Metabolites annotated in a Penicillium citrinum culture extract from an Amazonian strain

An extract of a cultured Penicillium citrinum strain isolated from the Amazon region was analysed by liquid chromatography with tandem mass spectrometry. Compounds were named by matching their fragment spectra against reference libraries, so each name is a putative annotation, not a confirmed structure. Penicillium citrinum is a common soil and plant-associated mould known for producing a range of secondary metabolites.

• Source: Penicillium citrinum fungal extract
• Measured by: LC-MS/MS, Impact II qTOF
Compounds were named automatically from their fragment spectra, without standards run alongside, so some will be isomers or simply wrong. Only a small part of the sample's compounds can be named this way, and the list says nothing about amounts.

• cyclo(Tyr-Pro)
• Norharmane
• pyroGlu-Pro

Cyclo(Tyr-Pro) is a diketopiperazine, a cyclic dipeptide that many fungi make. Norharmane is a β-carboline alkaloid. The small peptide pyroGlu-Pro is an ordinary cell constituent, but it may also partly come from peptone or yeast extract in the growth medium.